## Homo sapiens CIZ1 Cip1-interacting zinc finger protein [Q9ULV3] (entries 1 to 183 of 367)

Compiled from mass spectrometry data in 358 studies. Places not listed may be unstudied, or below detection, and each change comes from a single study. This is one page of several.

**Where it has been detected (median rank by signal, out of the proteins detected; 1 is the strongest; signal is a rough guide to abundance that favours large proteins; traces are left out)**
* D283 Med cells: #1500 of 9600 (1 study)
* KBM-7 cells: #1700 of 7500 (1 study)
* RKO cells: #1600 of 6100 (6 studies, 1300 to 2300)
* Flp-In T-REx 293 cells: #1900 of 8300 (1 study)
* HaCaT cells (Homo sapiens with Human alphaherpesvirus 1): #1800 of 6600 (1 study)
* mammary xenograft tumor (Homo sapiens with Mus musculus): #2400 of 8100 (1 study)
* RC-K8 cells: #2400 of 7800 (1 study)
* HEK293T cells: #2300 of 7100 (21 studies, middle half 1900 to 3500)
* HEK293T cells (Homo sapiens with Severe acute respiratory syndrome coronavirus 2): #2100 of 5200 (1 study)
* OCI-Ly1 cells: #2600 of 7900 (1 study)
* JJN-3 cells: #2700 of 8400 (1 study)
* LOUCY cells: #1800 of 3600 (1 study)
* 293T cells: #2600 of 7600 (1 study)
* PNT1A cells: #2200 of 5300 (1 study)
* 293T cells (Homo sapiens with Severe acute respiratory syndrome coronavirus 2): #2600 of 7600 (1 study)
* NCI-H929 cells: #2900 of 8500 (1 study)
* testis: #2400 of 5700 (1 study)
* fibroblasts (Homo sapiens with Murine respirovirus): #2700 of 7300 (1 study)
* Kasumi-1 cells: #2100 of 4200 (1 study)
* 1BR3-hTERT cells: #2800 of 7400 (1 study)
* MAST109 cells: #3000 of 8700 (1 study)
* Huh7 cells (Homo sapiens with Severe acute respiratory syndrome coronavirus 2): #2900 of 7600 (1 study)
* TEX cells: #2700 of 6800 (1 study)
* iPSC-derived neural cells: #3000 of 8300 (1 study)
* K029A cells: #2700 of 6600 (1 study)
* HaCaT cells: #3100 of 8400 (3 studies, 1400 to 5000)
* induced neurons: #3000 of 7800 (2 studies, 2000 to 4000)
* Mast97 cells: #3200 of 8700 (1 study)
* CD34+ hematopoietic stem/progenitor cells: #2900 of 7000 (1 study)
* LM2 cells: #3000 of 7400 (1 study)
* breast tumor: #2400 of 4600 (1 study)
* MOLT-4 cells: #2500 of 5000 (1 study)
* SUM159PT cells: #3000 of 6800 (2 studies, 2800 to 3300)
* NALM-6 cells: #3400 of 8100 (1 study)
* cardiac organoids: #3000 of 6600 (1 study)
* H460 cells: #3000 of 6500 (1 study)
* 22Rv1 cells: #2700 of 5200 (3 studies, 2300 to 3200)
* MDA-MB-468 cells: #3900 of 11000 (1 study)
* KCNR cells: #3500 of 8700 (1 study)
* MD55A3 cells: #3300 of 7700 (1 study)
* H1299 cells: #3300 of 7500 (2 studies, 2200 to 4400)
* prostate tumor orthograft (Homo sapiens with Mus musculus): #2100 of 3100 (1 study)
* MM.1S cells: #3200 of 7000 (3 studies, 2800 to 4100)
* Expi293F cells: #2200 of 3400 (1 study)
* skin tumor: #3100 of 6500 (1 study)
* SNU-C5 cells (Homo sapiens with Escherichia coli): #3700 of 9100 (1 study)
* HEK293 cells: #3300 of 7100 (32 studies, middle half 2600 to 3700)
* THP-1 cells: #3100 of 6200 (6 studies, 1200 to 4400)
* acute myeloid leukemia cells: #2600 of 4300 (1 study)
* K562 cells: #3300 of 7000 (17 studies, middle half 2700 to 3800)
* A-498 cells: #3400 of 7400 (1 study)
* fibroblasts: #3400 of 7500 (2 studies, 2800 to 4100)
* 1321N1 cells: #4100 of 11000 (1 study)
* SCC13 cells: #2700 of 4400 (1 study)
* SNU-C5 cells: #3600 of 8000 (1 study)
* CD4+ T cells: #3600 of 7700 (2 studies, 2200 to 4900)
* SKOV3-IP1 cells: #3200 of 6300 (1 study)
* TIG-3 cells: #3300 of 6700 (1 study)
* bone marrow plasma cells: #3100 of 5900 (1 study)
* neural progenitor cells: #3600 of 7300 (3 studies, 2700 to 3800)
* T-ALL cells: #3600 of 7500 (1 study)
* cultured breast cell line: #3500 of 6900 (1 study)
* VCaP cells: #3300 of 6300 (2 studies)
* RH36 cells: #2700 of 4300 (1 study)
* LS180 cells: #4400 of 11000 (1 study)
* cancer cell lines: #3600 of 7300 (1 study)
* iPSC-derived retinal pigment epithelium: #3700 of 7600 (1 study)
* urothelial cells (Homo sapiens with BK polyomavirus): #3700 of 7500 (1 study)
* articular chondrocytes: #3700 of 7200 (1 study)
* CD8+ CAR-T cells: #3500 of 6400 (1 study)
* lymphoma cell lines: #4100 of 9100 (1 study)
* mesangial cells: #3600 of 6800 (1 study)
* urothelial cells: #3800 of 7500 (1 study)
* T cells: #3200 of 5400 (1 study)
* HT-1080 cells: #4100 of 8500 (2 studies, 3900 to 4300)
* kidney organoids: #2900 of 4200 (1 study)
* HL-60 cells: #3300 of 5600 (2 studies, 3100 to 3600)
* RPMI-8226 cells: #3500 of 6200 (2 studies, 3300 to 3700)
* Ewing sarcoma cells: #3800 of 7300 (1 study)
* RD cells: #3900 of 7700 (2 studies, 3400 to 4500)
* DLD-1 cells: #3600 of 6400 (4 studies, 1500 to 5100)
* renal proximal tubular epithelial cells (Homo sapiens with BK polyomavirus): #3900 of 7500 (1 study)
* HFFF-TERT fibroblasts (Homo sapiens with human cytomegalovirus): #3900 of 7300 (1 study)
* foreskin fibroblasts: #4300 of 9000 (1 study)
* skin fibroblasts: #3600 of 6400 (2 studies, 2400 to 4900)
* SK-MEL-147 cells: #4100 of 8000 (1 study)
* A375 cells: #3900 of 7400 (4 studies, 3000 to 4500)
* lentoid bodies: #4300 of 8700 (1 study)
* SK-MEL-28 cells: #4800 of 11000 (1 study)
* THP-1 macrophages: #3700 of 6300 (2 studies, 3300 to 4100)
* SK-N-BE(2) cells (Homo sapiens with Human alphaherpesvirus 3): #3500 of 5600 (1 study)
* renal proximal tubular epithelial cells: #4100 of 7500 (1 study)
* HFFF-TERT fibroblasts (Homo sapiens with Human betaherpesvirus 5): #3700 of 6200 (1 study)
* soleus muscle: #3600 of 5800 (1 study)
* MOLM-13 cells: #3800 of 6600 (2 studies, 2600 to 5000)
* GAMG cells: #4000 of 7400 (1 study)
* BE(2)-C cells: #4100 of 7400 (1 study)
* Panc 10.05 cells: #3500 of 5500 (1 study)
* neural stem cells: #4300 of 8400 (2 studies, 4100 to 4500)
* mesenchymal stem cells: #3900 of 6900 (2 studies, 3500 to 4400)
* MCF7 cells: #4200 of 7900 (8 studies, middle half 4000 to 4600)
* SH-SY5Y cells: #4200 of 8000 (10 studies, middle half 4000 to 4600)
* medulloblastoma tumor: #4300 of 8300 (1 study)
* DKFZ-BT40 cells: #3600 of 5600 (1 study)
* HCT116 cells: #4100 of 7400 (9 studies, middle half 3800 to 4300)
* HAP1 cells: #4100 of 7200 (6 studies, 3200 to 6100)
* LPS141 cells: #4400 of 8200 (1 study)
* A2780 cells: #4200 of 7600 (2 studies, 4000 to 4300)
* mobilized peripheral blood CD34+ cells: #4400 of 8300 (1 study)
* MIA PaCa-2 cells: #3900 of 6500 (4 studies, 2500 to 4700)
* T-REx-293 cells: #4100 of 7100 (2 studies, 3600 to 4600)
* embryonic stem cells: #4400 of 8100 (4 studies, 3800 to 5300)
* JeKo-1 cells: #3600 of 5500 (1 study)
* T24 cells: #4300 of 7700 (2 studies, 4000 to 4600)
* iPSC-derived cardiomyocytes: #5100 of 11000 (1 study)
* MCF7 and T47D cells: #4200 of 7400 (1 study)
* iPSC-derived neuronal cells: #4300 of 7600 (1 study)
* Merkel cell carcinoma xenograft tumor (Homo sapiens with Mus musculus): #5100 of 11000 (1 study)
* medulloblastoma: #4300 of 7700 (2 studies, 4300 to 4400)
* DAOY cells: #3800 of 5900 (2 studies, 3400 to 4300)
* A549-ACE2 cells (Homo sapiens with Severe acute respiratory syndrome coronavirus 2): #3600 of 5200 (1 study)
* SK-N-BE(2) cells: #4100 of 6600 (2 studies, 2900 to 5200)
* A549-ACE2 cells: #3600 of 5100 (1 study)
* KYSE-270 cells: #4600 of 8300 (1 study)
* SEM cells: #4600 of 8100 (1 study)
* Huh7 cells: #4400 of 7600 (7 studies, 2400 to 5400)
* ovarian clear cell carcinoma cells: #4000 of 6100 (1 study)
* neurons: #3800 of 5800 (1 study)
* NB1 cells: #4600 of 8300 (2 studies, 3900 to 5400)
* MelJuSo cells: #4200 of 6700 (1 study)
* KG-1a cells: #3900 of 6000 (1 study)
* ovarian tumor: #4400 of 7300 (1 study)
* peripheral blood leukemia cells: #3900 of 5800 (1 study)
* MEL202 R625G-DEG cells: #4600 of 7900 (1 study)
* AML cells: #4000 of 6000 (1 study)
* hESC-derived organoids: #4400 of 7200 (1 study)
* iPSC-derived astrocytes (Homo sapiens with JC polyomavirus): #4500 of 7600 (1 study)
* memory T cells: #3800 of 5500 (1 study)
* SW1990 cells: #4300 of 7000 (1 study)
* double-positive cells: #3900 of 5800 (1 study)
* glioblastoma cells: #4400 of 7200 (1 study)
* RS4;11 cells: #4000 of 5800 (1 study)
* BT-549 cells: #4500 of 7500 (1 study)
* embryoid bodies: #4500 of 7200 (1 study)
* leukemic stem/progenitor cells: #4700 of 7800 (1 study)
* OV231 cells: #4500 of 7200 (1 study)
* MV4-11 cells: #4600 of 7400 (3 studies, 4200 to 5200)
* prostate cancer cells: #5300 of 9600 (1 study)
* KG-1 cells: #4200 of 6000 (1 study)
* Jurkat cells: #4700 of 7600 (6 studies, 2300 to 5200)
* cerebral organoids: #4700 of 7500 (3 studies, 4400 to 4900)
* A549 cells: #4900 of 8000 (5 studies, 2400 to 6000)
* induced pluripotent stem cells: #4800 of 7700 (6 studies, 3700 to 5400)
* LP-1 cells: #4900 of 8100 (1 study)
* U937 cells: #4700 of 7300 (1 study)
* SU.86.86 cells: #4900 of 7900 (1 study)
* BLM cells: #4800 of 7700 (1 study)
* N/TERT-1 keratinocytes: #4500 of 6900 (1 study)
* THP-1 macrophages (Homo sapiens with Vaccinia virus): #4700 of 7200 (1 study)
* BJ-5ta cells: #4400 of 6400 (1 study)
* SW480 cells: #5000 of 8200 (4 studies, 4200 to 5100)
* HT-29 cells: #5300 of 9100 (3 studies, 4000 to 6100)
* MDA-MB-231 cells: #5300 of 9300 (3 studies, 4300 to 5500)
* TT cells: #5000 of 8100 (1 study)
* PC-3 cells: #4800 of 7500 (3 studies, 4400 to 5000)
* bone marrow mesenchymal stem cells: #4700 of 7100 (1 study)
* OVCAR-8 cells: #4500 of 6600 (1 study)
* endothelial colony forming cells: #5100 of 8300 (1 study)
* BT-20 cells: #5000 of 8100 (1 study)
* SW620 cells: #5000 of 7900 (1 study)
* HepG2 cells: #5100 of 8000 (8 studies, middle half 4500 to 5400)
* HEK293 Flp-In cells: #5200 of 8400 (1 study)
* ARPE-19 cells: #5200 of 8300 (1 study)
* NCI-H1975 cells: #5100 of 7900 (1 study)
* U2OS cells: #5200 of 8000 (3 studies, 4800 to 5500)
* U-87 MG cells: #5000 of 7400 (1 study)
* giant cell tumor of bone cells: #4900 of 7000 (1 study)
* prostate cancer organoids: #4900 of 7100 (1 study)
* osteoblasts: #4900 of 7100 (1 study)
* A549 cells (Homo sapiens with Influenza A virus): #5400 of 8600 (1 study)
* hTERT RPE-1 cells: #5000 of 7100 (1 study)
* SK-MEL-2 cells: #5300 of 8000 (1 study)
* NCI-H2030 cells: #5300 of 7900 (1 study)